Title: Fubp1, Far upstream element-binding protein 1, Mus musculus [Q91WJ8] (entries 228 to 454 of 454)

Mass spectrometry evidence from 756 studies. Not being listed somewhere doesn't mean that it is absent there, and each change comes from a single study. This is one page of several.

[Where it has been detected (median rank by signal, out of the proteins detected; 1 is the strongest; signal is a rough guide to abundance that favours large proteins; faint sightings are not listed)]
colon tuft cells [rank 480 of 830 (1 study)]
1-cell embryo [rank 850 of 2500 (1 study)]
calvaria [rank 1200 of 4600 (1 study)]
dentate gyrus [rank 1100 of 3800 (2 studies, 1000 to 1100)]
granulosa cells [rank 990 of 3200 (1 study)]
preosteoclasts [rank 1300 of 5600 (1 study)]
morula [rank 870 of 2400 (4 studies, 590 to 1000)]
cortico-hippocampal neurons [rank 1100 of 3800 (1 study)]
pancreas [rank 1500 of 7000 (3 studies, 1400 to 2200)]
brain endothelial cells [rank 1000 of 3100 (7 studies, 180 to 1300)]
colon enterocytes [rank 700 of 1500 (1 study)]
primary neurons [rank 1700 of 9200 (1 study)]
hypothalamus [rank 1300 of 5000 (8 studies, middle half 1200 to 1400)]
colon secretory progenitor cells [rank 620 of 1100 (1 study)]
reprogrammed hepatocytes [rank 1100 of 3800 (1 study)]
cultured microglia [rank 1500 of 7000 (1 study)]
hippocampal CA pyramidal cell layer [rank 1100 of 3800 (1 study)]
dorsal root ganglion [rank 1700 of 7900 (3 studies, 1500 to 2100)]
4-cell embryo [rank 1100 of 3600 (2 studies)]
small intestine epithelium [rank 1200 of 4200 (2 studies, 960 to 1500)]
8-cell embryo [rank 1200 of 3900 (2 studies)]
C2C12 myoblasts [rank 790 of 1700 (1 study)]
tendon [rank 1200 of 3600 (1 study)]
cardiac endothelial cells [rank 890 of 2100 (1 study)]
brain [rank 1300 of 4700 (40 studies, middle half 1000 to 1800)]
adipose tissue [rank 1600 of 6500 (1 study)]
epididymal white adipose tissue [rank 1400 of 4800 (5 studies, 1300 to 1700)]
monocytic MDSCs [rank 840 of 1900 (1 study)]
astrocytes [rank 1600 of 6800 (2 studies, 880 to 2300)]
heart [rank 1200 of 3900 (29 studies, middle half 970 to 1700)]
TtT/GF cells [rank 890 of 2000 (1 study)]
lung tumor-derived cells [rank 850 of 1800 (1 study)]
cultured hippocampal neurons [rank 1300 of 4400 (1 study)]
EpH4 cells [rank 860 of 1800 (1 study)]
brainstem [rank 1400 of 5000 (2 studies, 1200 to 1700)]
blood plasma [rank 830 of 1600 (2 studies, 580 to 1100)]
RIL-175 cells [rank 900 of 1900 (1 study)]
skeletal muscle [rank 1300 of 3800 (9 studies, middle half 1200 to 1700)]
submandibular gland [rank 1300 of 3900 (1 study)]
right ventricle [rank 1400 of 4800 (4 studies, 1100 to 2200)]
3T3-L1 adipocytes [rank 1200 of 3000 (1 study)]
natural killer cells [rank 1500 of 4600 (2 studies, 480 to 2400)]
cardiomyocytes [rank 1400 of 3900 (2 studies, 1200 to 1500)]
cecum [rank 1400 of 4200 (1 study)]
thoracic aorta [rank 1900 of 7900 (1 study)]
cerebral cortex [rank 1500 of 4500 (15 studies, middle half 980 to 1600)]
MIN6 cells [rank 1600 of 5600 (2 studies, 1400 to 1800)]
colon [rank 1300 of 3300 (12 studies, middle half 1100 to 1500)]
hippocampus [rank 1500 of 4300 (37 studies, middle half 1100 to 1700)]
muscle-tendon junction [rank 1300 of 3400 (1 study)]
kidney [rank 1700 of 5500 (20 studies, middle half 1300 to 1900)]
suprachiasmatic nucleus [rank 890 of 1500 (1 study)]
cancer-associated fibroblasts [rank 1700 of 5500 (1 study)]
left ventricle [rank 1600 of 4800 (5 studies, 1100 to 2100)]
calvarial osteoblasts [rank 1600 of 4800 (1 study)]
striatum [rank 1800 of 5700 (7 studies, 910 to 2400)]
liver [rank 1700 of 5100 (75 studies, middle half 1500 to 1900)]
sciatic nerve [rank 1900 of 6400 (5 studies, 1200 to 2600)]
muscle [rank 1400 of 3500 (2 studies, 1300 to 1500)]
brown adipose tissue [rank 1700 of 4600 (9 studies, middle half 1300 to 2000)]
Hoxb8-derived neutrophils [rank 1600 of 3900 (1 study)]
cortex [rank 1600 of 4200 (3 studies, 930 to 1900)]
right atrium [rank 1900 of 5500 (2 studies, 1600 to 2100)]
lens fiber cells [rank 1200 of 2300 (1 study)]
left atrium [rank 1900 of 5300 (2 studies, 1300 to 2400)]
synovial fluid cells [rank 1400 of 3100 (1 study)]
oocytes and preimplantation embryos [rank 1300 of 2600 (1 study)]
prostate [rank 1500 of 3100 (2 studies, 1400 to 1500)]
aorta [rank 1700 of 4400 (3 studies, 1300 to 2100)]
colonic mucus [rank 1000 of 1500 (1 study)]
soleus muscle [rank 1800 of 4500 (6 studies, 860 to 2800)]
2-cell embryo [rank 1300 of 2200 (1 study)]
spinal cord macrophages [rank 2500 of 8400 (1 study)]
kidney (Mus musculus with Mouse kidney parvovirus) [rank 1200 of 2100 (1 study)]
spinal cord [rank 1600 of 3400 (4 studies, 1200 to 2200)]
lymph node fibroblastic reticular cells [rank 1500 of 2800 (1 study)]
gastrocnemius muscle [rank 1800 of 4100 (3 studies, 1700 to 2100)]
heart infarct border zone [rank 1500 of 2900 (1 study)]
cerebrospinal fluid [rank 1400 of 2500 (2 studies, 970 to 1900)]
urine [rank 1300 of 2000 (1 study)]
quadriceps muscle [rank 2000 of 4700 (2 studies, 1600 to 2400)]
tibialis anterior muscle [rank 1600 of 3000 (1 study)]
saliva [rank 1500 of 2700 (1 study)]
heart left ventricle [rank 2000 of 4600 (4 studies, 1100 to 3500)]
reticulocytes [rank 1500 of 2500 (1 study)]
corpus callosum [rank 2200 of 5100 (2 studies, 2000 to 2400)]
rectus femoris muscle [rank 1700 of 2700 (1 study)]
ventral tegmental area [rank 1800 of 3200 (1 study)]
medial prefrontal cortex [rank 1700 of 2400 (1 study)]
cortical thymic epithelial cells [rank 1900 of 2900 (1 study)]
nucleus accumbens [rank 3000 of 5400 (1 study)]
circle of Willis [rank 2700 of 4000 (1 study)]
gastric epithelial cells [rank 2900 of 4400 (1 study)]
tenocytes [rank 4100 of 6200 (1 study)]

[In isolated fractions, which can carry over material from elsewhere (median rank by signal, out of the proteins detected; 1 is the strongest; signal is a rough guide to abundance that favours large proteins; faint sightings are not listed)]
early differentiated embryonic stem cells, chromatin [rank 83 of 4200 (1 study)]
embryonic stem cells, chromatin [rank 74 of 3200 (5 studies, 46 to 610)]
epiblast stem cells, chromatin [rank 85 of 4000 (1 study)]
embryonic stem cells, nuclear extract [rank 110 of 3200 (2 studies, 89 to 120)]
iKras PDAC cells, RNA-bound proteins (OOPS interface) [rank 110 of 2200 (1 study)]
blood plasma, extracellular vesicles [rank 130 of 1500 (1 study)]
liver, extracellular matrix [rank 180 of 2800 (1 study)]
bone marrow, membranes [rank 320 of 8500 (1 study)]
Engelbreth-Holm-Swarm sarcoma, extracellular matrix [rank 180 of 1600 (1 study)]
embryonic stem cells, nucleus [rank 300 of 4200 (3 studies, 160 to 440)]
pancreas, soluble fraction [rank 310 of 4000 (1 study)]
stem cells, chromatin [rank 350 of 4300 (1 study)]
embryonic stem cells, acid-extracted histones [rank 180 of 1200 (1 study)]
dental epithelium, nucleus [rank 250 of 2000 (1 study)]
embryonic stem cells, cytosol [rank 390 of 3300 (1 study)]
retina, membranes [rank 440 of 4200 (1 study)]
kidney, nuclear extract [rank 580 of 7200 (1 study)]
MH-S cells, extracellular vesicles [rank 490 of 4300 (1 study)]
cortical cultures, culture medium [rank 410 of 2500 (1 study)]
liver, nuclear extract [rank 730 of 6500 (1 study)]
frontal cortex, synaptosomes [rank 510 of 3000 (1 study)]
C2C12 cells, cytoplasm [rank 780 of 6900 (1 study)]
bone marrow neutrophils, neutrophil extracellular traps (Mus musculus with SFTS virus) [rank 620 of 4200 (1 study)]
MIN6 cells, culture medium [rank 320 of 1100 (1 study)]
small intestinal epithelial cells, membranes [rank 770 of 6400 (1 study)]
cancer-associated fibroblasts, culture medium [rank 580 of 3400 (1 study)]
cortical cultures, culture medium (Mus musculus with Human alphaherpesvirus 1) [rank 510 of 2600 (1 study)]
embryonic fibroblasts, chromatin gradient fraction 2 [rank 470 of 1900 (1 study)]
heart, decellularized extracellular matrix [rank 550 of 2600 (1 study)]
bone marrow neutrophils, neutrophil extracellular traps [rank 730 of 4600 (1 study)]
lung, nuclear extract [rank 930 of 7400 (1 study)]
mesothelial cells, membranes [rank 850 of 6000 (1 study)]
MC38 cells, culture medium [rank 480 of 1800 (1 study)]
embryonic fibroblasts, chromatin gradient fraction 4 [rank 500 of 1900 (1 study)]
pachytene/diplotene/diakinesis spermatocytes, chromatin [rank 530 of 2000 (1 study)]
gonadal white adipocytes, culture medium [rank 990 of 6900 (1 study)]
pluripotent stem cells, chromatin [rank 890 of 5600 (1 study)]
astrocytes, culture medium [rank 700 of 3400 (1 study)]
small intestinal epithelial cells, cytosol [rank 900 of 4900 (1 study)]
hepatic stellate cells, membranes [rank 850 of 3900 (1 study)]
iKras PDAC cells, OOPS organic phase [rank 720 of 2600 (1 study)]
retina outer nuclear layer, outer nuclear layer [rank 800 of 3200 (1 study)]
gastrocnemius muscle, soluble fraction [rank 950 of 4300 (1 study)]
primary hepatocytes, culture medium [rank 790 of 2900 (1 study)]
bone marrow, cytoplasm [rank 1300 of 7300 (1 study)]
C2C12 cells, nucleus [rank 1400 of 5800 (1 study)]
brain endothelial cells, extracellular vesicles [rank 1300 of 4900 (1 study)]
cortical neuron soma, soma [rank 1600 of 5800 (1 study)]

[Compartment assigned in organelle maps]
cytosol (UniProt gives nucleus) [RAW264.7 cells]
nucleus, non-chromatin [E14TG2a cells]

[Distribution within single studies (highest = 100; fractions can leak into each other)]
blastocyst 100, morula 18, metaphase II oocytes 8, 1-cell embryo 8, down to germinal vesicle oocytes 4
glomerular endothelial cells 100, mesangial cells 46, podocytes 44
thymus 100, spleen 62, lung 14
blastocyst 100, morula 66, MII oocytes 52, 4-cell embryo 51, down to late 1-cell embryo 43
microglia 100, BV-2 cells 34, cultured microglia 22
cerebellum 100, hippocampus 47, cerebral cortex 43
brain 100, kidney 88, large intestine 88, subcutaneous white adipose tissue 80, down to spleen 43
dorsal root ganglion 100, sciatic nerve 66, paw skin 53, dorsal spinal cord 48
fractions of neural stem cells: nucleus 100, whole 42, cytosol 37
cerebellum 100, olfactory bulb 72, tectum 53, hippocampus 52, down to striatum 45
fractions of 4T1 cells: large extracellular vesicles 100, 2800 g pellet 62, small extracellular vesicles 38, blebbisomes 30, down to motile vesicles 4

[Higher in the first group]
secreted proteins in concentrated culture supernatant of mouse 9091 pancreatic cancer cells; trametinib plus nintedanib (3 days) vs untreated: 12x (n=3)
secreted proteins in concentrated culture supernatant of mouse 9091 pancreatic cancer cells; trametinib plus nintedanib (7 days) vs untreated: 9.7x (n=3)
primary B cells from mouse lymph nodes; activated vs naive: 1.7x (n=3)
blastocysts from C57BL/6J female x PWK/PhJ male mice, cultured in vitro from 8-cell embryos vs full-grown oocytes of C57BL/6J female mice; blastocyst vs full-grown oocyte: 2.2x (n=2)
bone marrow-derived macrophages from C57BL/6 mice differentiated in culture with M-CSF; PGN4.9 nanoadjuvant vs no nanoadjuvant, in IL-4-polarised macrophages: 3x (n=3)
cochleae of male BALB/c mice vs cochleae of adult male BALB/c mice; neonatal vs normal-hearing adult: 2.5x (n=3)
decellularized extracellular matrix of colon from mice; DSS colitis day 80 vs healthy: 2.7x (n=5)
cultured mouse cells with mutant ZNG1 vs cultured mouse cells with wild-type ZNG1; ZNG1 mutant vs wild type, both with Beng50: 1.8x (n=4)
mouse embryonic fibroblasts and early iPSC colonies during reprogramming with Yamanaka factors; day 3 vs day 0 of reprogramming, CYLD-deficient: 1.7x (n=3)
mouse embryonic stem cell-derived gastruloids; 96 h vs 0 h: 1.6x (n=3)
mouse embryonic stem cell-derived gastruloids; 120 h vs 0 h: 1.7x (n=3)
heart of mice fed regular chow or nicotinamide riboside chow; Taz knockout vs wild type, both on regular chow: 2x (n=6)
intestinal epithelial cells isolated from the colon of mice; wild-type Citrobacter rodentium infection vs uninfected: 1.5x (n=2)
kidney of adult mice; unilateral ureteral obstruction vs sham operation: 3.6x (n=5)
liver of BALB/c nude mice; SEKI melanoma xenograft cachexia vs tumour-free controls, females: 1.3x (n=2)
liver of LAP-tTA/tetO-MYC mice; MYC-driven hepatocellular carcinoma (MYC on) vs normal liver (MYC off): 2.8x (n=9)
SILAC heavy-labelled mouse MIN6 insulinoma cells; lean-mouse adipocyte EVs (ultracentrifugation) vs vehicle: 1.8x (n=4)
SILAC heavy-labelled mouse MIN6 insulinoma cells; obese-mouse adipocyte EVs (ultracentrifugation) vs vehicle: 1.8x (n=4)
oocyte-like cells (mini-oocytes) induced in culture from mouse embryonic stem cells vs fully grown oocytes collected from ovaries of mice; 4F mini-oocytes (day 21) vs in vivo fully grown oocytes: 2.9x (n=3)
oocyte-like cells (mini-oocytes) induced in culture from mouse embryonic stem cells vs fully grown oocytes collected from ovaries of mice; 8F mini-oocytes (day 21) vs in vivo fully grown oocytes: 2.2x (n=3)
sorted blood reticulocytes of mice; Ube2h conditional knockout vs wild type: 1.3x (n=3)
sorted blood reticulocytes of mice; Ube2h conditional knockout (Vav1-Cre) vs wild type: 1.6x (n=3)
sorted blood reticulocytes of mice; Maea conditional knockout (Vav1-Cre) vs wild type: 1.9x (n=2)

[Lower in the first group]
conditioned medium of lethally irradiated mouse 3T3-J2 fibroblast feeder cells; low-quality vs standard-quality feeder layer, medium at 16 h: 1.6x (n=3)
membrane fraction of bone marrow cells from INR leukemic mice co-cultured with bone marrow endothelial cells; Compound 27 Elovl1 inhibitor (7 days) vs vehicle: 2.4x (n=3)
brain of C57BL/6J mice; 4 weeks vs 1 week of age: 2.1x (n=9)
C2C12 mouse myoblast cells; Zbed6 knockout vs wild type: 1.7x
EpCAM+ colonic epithelial cells sorted from distal colon of C57BL/6 mice; CRM12 C. rodentium-attached cells (6 dpi) vs uninfected: 1.6x (n=3)
EpCAM+ colonic epithelial cells sorted from distal colon of C57BL/6 mice; C. rodentium-attached vs non-attached cells, wild-type infection at 6 dpi: 1.4x (n=3)
EpCAM+ colonic epithelial cells sorted from distal colon of C57BL/6 mice; C. rodentium-attached vs non-attached cells, CRM12 infection at 6 dpi: 1.7x (n=3)
neutrophils differentiated from mouse Hoxb8 cells for 4 days vs mouse Hoxb8 cell-derived progenitors, before differentiation; day 4 neutrophils vs day 0 progenitors, control cells: 3.3x (n=3)
culture medium of mini-gut organoids grown from mouse Lgr5+ intestinal stem cells; differentiated enterocyte-like state (Wnt inhibition with IWP-2) vs crypt-like state (Wnt stimulation with CHIR99021): 1.7x (n=2)
kidney of C57BL/6J mice; 4 weeks vs 1 week of age: 2.1x (n=10)
whole lenses of postnatal day 1 C57BL/6J mice vs whole lenses of embryonic day 15.5 C57BL/6J mice; postnatal day 1 vs embryonic day 15.5, wild type: 1.5x (n=3)
whole lenses of postnatal day 30 C57BL/6J mice vs whole lenses of postnatal day 1 C57BL/6J mice; postnatal day 30 vs postnatal day 1, wild type: 1.3x (n=3)
quiescent primary lung fibroblasts from mice, grown to confluence in culture; 32 °C vs 37 °C, both in 350 mOsm/l medium: 1.3x (n=2)
allograft tumors of mouse melanoma cells grown in C57BL/6 mice; Ndufs4 knockout vs non-targeting control: 1.6x (n=4)
oocytes isolated from mouse ovaries; postnatal day 15 vs day 10: 2.3x (n=6)
islets of Langerhans from young adult mice; beta-cell Atg7 knockout vs littermate control: 1.3x (n=3)
primary hepatocytes isolated from liver of adult male C57BL/6NTac mice and 2D-cultured vs liver of adult male C57BL/6NTac mice; 24 h 2D culture of primary hepatocytes vs whole liver: 2x (n=8)
serum-free conditioned medium of mouse RAW264.7 macrophage cells; DMXAA (4 h) vs DMSO: 1.6x (n=3)
flow-sorted splenic CD4+ T cells from Plasmodium chabaudi-infected mice at day 6 of infection; activated (CD11a-positive) vs control (CD11a-negative) CD4+ T cells, in P2rx7 knockout mice: 1.6x (n=3)
24 h urine collections from adult LRP2(fl/fl);apoE-Cre mice; proximal tubule megalin deletion vs Cre-negative control, before cardiac arrest and CPR: 2.8x (n=2)

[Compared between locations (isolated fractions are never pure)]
extracellular vesicles from mouse 4T1 breast cancer cells; MoVes vs small EVs: 7.8x lower (n=3)
extracellular vesicles from mouse 4T1 breast cancer cells; MoVes vs large EVs: 26x lower (n=3)
Mus musculus; brain capillary fraction vs whole brain lysate: 1.6x higher (n=4)
Mus musculus; isolated brain endothelial cells vs full brain tissue: 2.3x higher (n=4)
Mus musculus; cerebellum vs frontal cortex: 1.8x higher (n=8)
Mus musculus; GFP-positive interneurons vs GFP-negative cells, both from sham mice: 1.7x higher (n=6)
Mus musculus; GFP-positive interneurons vs GFP-negative cells, both sham: 2.1x higher (n=6)
Mus musculus; dentate gyrus granule cells vs CA pyramidal cells: 1.9x higher (n=2)
Mus musculus; dorsal spinal cord vs dorsal root ganglia: 2.1x lower (n=6)
FACS-sorted cells from mouse embryonic stem cell-derived gastruloids; BFP-positive vs reporter-negative cells: 1.7x lower (n=3)
FACS-sorted cells from mouse embryonic stem cell-derived gastruloids; RFP-positive vs reporter-negative cells: 1.8x lower (n=3)
Mus musculus; liver vs brain: 1.7x higher (n=2)
Mus musculus; liver vs brain: 1.5x lower (n=2)
Mus musculus; lung vs kidney: quantified only in lung (n=3)
Mus musculus; mesangial cells vs endothelial cells: 1.9x lower (n=5)
mouse neural stem cells; nucleus vs whole cell input: 2.2x higher (n=4)
mouse neural stem cells; nucleus vs cytosol: 2.6x higher (n=4)
Mus musculus; podocytes vs endothelial cells: 2.3x lower (n=5)
Mus musculus; outer nuclear layer vs photoreceptor segments, in control mice: 11x higher (n=6)
Mus musculus T-cell blasts; TIS vs parental cell lysate: 46x lower (n=3)
Mus musculus T-cell blasts; exosomes vs parental cell lysate: 3.7x lower (n=3)
Mus musculus T-cell blasts; TIS vs parental cell lysate: 9.3x lower (n=3)
Mus musculus T-cell blasts; exosomes vs parental cell lysate: 3.9x lower (n=3)

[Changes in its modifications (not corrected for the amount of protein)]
S136 phosphorylation (Q91WJ8): hippocampus of adult male C57BL/6N mice; pilocarpine-induced status epilepticus vs mock treatment, both 4 h after, diazepam given to both: 1.5x higher (n=4)
S411 phosphorylation (Q91WJ8): mouse 3T3-L1 adipocytes differentiated in culture; insulin (100 nM, 10 min) vs no insulin, in MPQ-treated cells: 2x lower (n=4)
S411 phosphorylation (Q91WJ8): mouse Ba/F3 pro-B cells expressing JAK2; ruxolitinib and EPO vs EPO alone, wild-type JAK2: 2x lower (n=4)
S411 phosphorylation (Q91WJ8): quiescent primary lung fibroblasts from mice, grown to confluence in culture; 32 °C vs 37 °C, both in 350 mOsm/l medium: 1.5x lower (n=2)
S95 phosphorylation (Q91WJ8): hippocampus of adult male C57BL/6N mice; pilocarpine-induced status epilepticus vs mock treatment, both 4 h after, diazepam given to both: 1.4x higher (n=4)
Y54 phosphotyrosine (Q91WJ8): mouse NMuMG mammary epithelial cells stably expressing the indicated construct; Fgfr2 lacking exon 18 vs full-length Fgfr2: 2.2x higher (n=3)